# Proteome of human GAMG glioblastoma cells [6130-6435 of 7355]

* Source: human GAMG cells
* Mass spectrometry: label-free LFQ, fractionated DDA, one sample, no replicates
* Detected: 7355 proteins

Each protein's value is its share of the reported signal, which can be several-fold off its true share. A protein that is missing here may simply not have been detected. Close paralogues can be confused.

| gene | share (ppm) |
| --- | --- |
| KDM4B | 3 |
| TRIAP1 | 3 |
| CWC25 | 3 |
| MED19 | 3 |
| A0A1U9XBC2 | 3 |
| ZKSCAN8 | 3 |
| PEX13 | 3 |
| LRP10 | 3 |
| ZNHIT3 | 3 |
| TAFAZZIN | 3 |
| CDC45 | 3 |
| TBC1D32 | 3 |
| TRIQK | 3 |
| VPS13B | 3 |
| CACUL1 | 3 |
| CCDC18 | 3 |
| SMTN | 3 |
| NCBP2AS2 | 3 |
| CRTC1 | 3 |
| CSNK1G1 | 3 |
| TMCO4 | 3 |
| ORC6 | 2.9 |
| LAMTOR2 | 2.9 |
| ZNRF2 | 2.9 |
| RAB3B | 2.9 |
| ATXN3 | 2.9 |
| HYI | 2.9 |
| TRAPPC13 | 2.9 |
| ZCCHC4 | 2.9 |
| E2k | 2.9 |
| FBXO42 | 2.9 |
| ACD | 2.9 |
| SPTLC3 | 2.9 |
| USP46 | 2.9 |
| CPEB2 | 2.9 |
| SERGEF | 2.9 |
| ALDH7A1 | 2.9 |
| ARHGAP32 | 2.9 |
| MOXD1 | 2.9 |
| ABTB2 | 2.9 |
| RPIA | 2.9 |
| CCPG1 | 2.9 |
| SLC37A1 | 2.9 |
| RAPGEF1 | 2.9 |
| GDE1 | 2.9 |
| KCTD18 | 2.9 |
| FRMPD4 | 2.9 |
| KDM3A | 2.9 |
| GET1 | 2.9 |
| RGP1 | 2.9 |
| AKIP1 | 2.9 |
| INO80E | 2.9 |
| INTS11 | 2.8 |
| RASSF7 | 2.8 |
| PTPRE | 2.8 |
| NDUFAF6 | 2.8 |
| GAN | 2.8 |
| B4DLY4 | 2.8 |
| NTAQ1 | 2.8 |
| ZZZ3 | 2.8 |
| MYBPC3 | 2.8 |
| DYNC1I1 | 2.8 |
| BLTP1 | 2.8 |
| SHPRH | 2.8 |
| YIPF2 | 2.8 |
| DEPDC7 | 2.8 |
| IMPA2 | 2.8 |
| TMPPE | 2.8 |
| MCUB | 2.8 |
| AKTIP | 2.8 |
| R3HCC1 | 2.8 |
| DENND2B | 2.8 |
| ARL6IP6 | 2.8 |
| TRAPPC6B | 2.8 |
| TUSC1 | 2.8 |
| ZSCAN29 | 2.8 |
| PCGF2 | 2.8 |
| TBCEL | 2.8 |
| CCDC71L | 2.8 |
| WIPF1 | 2.8 |
| TIMP3 | 2.8 |
| RANGRF | 2.8 |
| TRDMT1 | 2.8 |
| POT1 | 2.8 |
| SH3BP5L | 2.8 |
| PSMC3IP | 2.8 |
| NOCT | 2.8 |
| CLN3 | 2.8 |
| POLR3G | 2.8 |
| TMEM168 | 2.8 |
| NR2C1 | 2.8 |
| WNK2 | 2.8 |
| TAF1/TAF1L | 2.7 |
| NOS1AP | 2.7 |
| BRPF1 | 2.7 |
| TBP/TBPL2 | 2.7 |
| ZC3H8 | 2.7 |
| ANKHD1-EIF4EBP3 | 2.7 |
| TRAPPC2L | 2.7 |
| ZCRB1 | 2.7 |
| B3KQ18 | 2.7 |
| CPQ | 2.7 |
| DNAJC25 | 2.7 |
| TINF2 | 2.7 |
| MUS81 | 2.7 |
| SELENOF | 2.7 |
| ZNF316 | 2.7 |
| NSMAF | 2.7 |
| TGS1 | 2.7 |
| COL9A3 | 2.7 |
| MTFR1 | 2.7 |
| VASN | 2.7 |
| PTPMT1 | 2.7 |
| MTSS2 | 2.7 |
| PPM1E | 2.7 |
| PPP2CB | 2.7 |
| GNG11 | 2.7 |
| CCDC117 | 2.7 |
| WDR59 | 2.7 |
| MCOLN1 | 2.7 |
| SLC25A19 | 2.7 |
| KRT81 | 2.7 |
| B3KMG8 | 2.7 |
| APOBEC3G | 2.7 |
| FRMD5 | 2.7 |
| ARHGAP10 | 2.7 |
| PIK3CB | 2.7 |
| ORMDL3 | 2.7 |
| TCF20 | 2.7 |
| FAM241B | 2.7 |
| IFNGR1 | 2.7 |
| CENPQ | 2.6 |
| PXDC1 | 2.6 |
| MTRF1L | 2.6 |
| COX18 | 2.6 |
| RBM18 | 2.6 |
| FANCB | 2.6 |
| CLN5 | 2.6 |
| GALNT1 | 2.6 |
| PJA2 | 2.6 |
| NAGA | 2.6 |
| TTC14 | 2.6 |
| TGFBRAP1 | 2.6 |
| MAMLD1 | 2.6 |
| SUOX | 2.6 |
| MARK3 | 2.6 |
| ODF2L | 2.6 |
| JAG1 | 2.6 |
| PIGW | 2.6 |
| WDR20 | 2.6 |
| FEM1A | 2.6 |
| TNRC6A | 2.6 |
| PUS7L | 2.6 |
| TLE5 | 2.6 |
| MBTPS2 | 2.6 |
| CUEDC1 | 2.6 |
| KCTD10 | 2.6 |
| POLR3A | 2.6 |
| ZNF292 | 2.6 |
| GAS8 | 2.6 |
| PTEN | 2.6 |
| B4DXL9 | 2.6 |
| MTNAP1 | 2.5 |
| DROSHA | 2.5 |
| DVL1/DVL1P1 | 2.5 |
| H7C0S8 | 2.5 |
| STRIP2 | 2.5 |
| RPP14 | 2.5 |
| DPY19L4 | 2.5 |
| RYBP | 2.5 |
| MAGI1 | 2.5 |
| RFXAP | 2.5 |
| PLPP6 | 2.5 |
| CDIN1 | 2.5 |
| SAMD4A | 2.5 |
| PRMT9 | 2.5 |
| CEP192 | 2.5 |
| FASTKD3 | 2.5 |
| ARHGAP26 | 2.5 |
| RNASEH1 | 2.5 |
| PIGX | 2.5 |
| RNF220 | 2.5 |
| SLC66A3 | 2.5 |
| WDFY2 | 2.5 |
| TDRD3 | 2.5 |
| HLA-DRA | 2.5 |
| SMIM26 | 2.5 |
| PSRC1 | 2.5 |
| SMPD1 | 2.5 |
| CLK1 | 2.5 |
| ANAPC16 | 2.5 |
| PITPNM1 | 2.5 |
| PAFAH2 | 2.5 |
| WWC2 | 2.5 |
| SLC67A1 | 2.5 |
| PPP1R3D | 2.5 |
| HOMER1 | 2.5 |
| ELOVL7 | 2.5 |
| WASHC2C | 2.5 |
| PYROXD1 | 2.5 |
| ARHGAP11A | 2.5 |
| NSUN4 | 2.5 |
| SHFL | 2.5 |
| MEIS2 | 2.5 |
| ATXN1 | 2.4 |
| ATG4A | 2.4 |
| GTF2I | 2.4 |
| TICRR | 2.4 |
| TMEM50B | 2.4 |
| PTCD2 | 2.4 |
| EHD3 | 2.4 |
| ENC1 | 2.4 |
| LYRM2 | 2.4 |
| ASB1 | 2.4 |
| CEP44 | 2.4 |
| FIG4 | 2.4 |
| EEPD1 | 2.4 |
| INO80 | 2.4 |
| FAM110A | 2.4 |
| ELL | 2.4 |
| GKAP1 | 2.4 |
| IFRD1 | 2.4 |
| KIAA1191 | 2.4 |
| GAS6 | 2.4 |
| LENG8 | 2.4 |
| TMEM184C | 2.4 |
| CCNYL1 | 2.4 |
| TANC1 | 2.4 |
| FDX2 | 2.4 |
| PIAS4 | 2.4 |
| OGFRL1 | 2.4 |
| SELENOH | 2.4 |
| WASH6P | 2.4 |
| ATF6B | 2.4 |
| GMEB1 | 2.4 |
| DOCK2 | 2.4 |
| MSRB2 | 2.4 |
| GGNBP2 | 2.4 |
| RPUSD4 | 2.4 |
| BMP2K | 2.4 |
| I6MBV4 | 2.4 |
| COQ10B | 2.4 |
| SPACIA2 | 2.4 |
| VAMP4 | 2.4 |
| C3orf38 | 2.4 |
| SPRYD3 | 2.4 |
| ICE1 | 2.4 |
| TYW5 | 2.3 |
| SLC12A7 | 2.3 |
| B4DM10 | 2.3 |
| GSKIP | 2.3 |
| DGKZ | 2.3 |
| ZMYM1 | 2.3 |
| SETMAR | 2.3 |
| ZMYND11 | 2.3 |
| GRK5 | 2.3 |
| Q59FK2 | 2.3 |
| KANSL1 | 2.3 |
| FSAF1 | 2.3 |
| PTOV1 | 2.3 |
| DENND6A | 2.3 |
| CHCHD5 | 2.3 |
| MAP4K2 | 2.3 |
| BTN3A2 | 2.3 |
| RMND5B | 2.3 |
| DCLK1 | 2.3 |
| D2HGDH | 2.3 |
| MMTAG2 | 2.3 |
| S100A3 | 2.3 |
| FAM241A | 2.3 |
| DAAM1 | 2.3 |
| PIMREG | 2.3 |
| EXTL3 | 2.3 |
| CHN1 | 2.3 |
| HEG1 | 2.3 |
| IGSF8 | 2.3 |
| FGD4 | 2.3 |
| FBRS | 2.3 |
| TTF1 | 2.3 |
| APC | 2.3 |
| ZBTB11 | 2.3 |
| NRBF2 | 2.3 |
| ANTXR1 | 2.3 |
| A8K7W3 | 2.3 |
| CFAP97 | 2.3 |
| SENP6 | 2.3 |
| RAB30 | 2.3 |
| DOCK6 | 2.3 |
| NEK1 | 2.2 |
| RBM4B | 2.2 |
| NUDT8 | 2.2 |
| CCNQ | 2.2 |
| PCCA | 2.2 |
| PMS1 | 2.2 |
| RPL39/RPL39P5 | 2.2 |
| IREB2 | 2.2 |
| MND1 | 2.2 |
| TLCD4 | 2.2 |
| SLC9A7 | 2.2 |
| DIP2C | 2.2 |
| EI24 | 2.2 |
| KLHDC4 | 2.2 |
| GPSM2 | 2.2 |
| CENPO | 2.2 |
| IFT57 | 2.2 |
| TAF1C | 2.2 |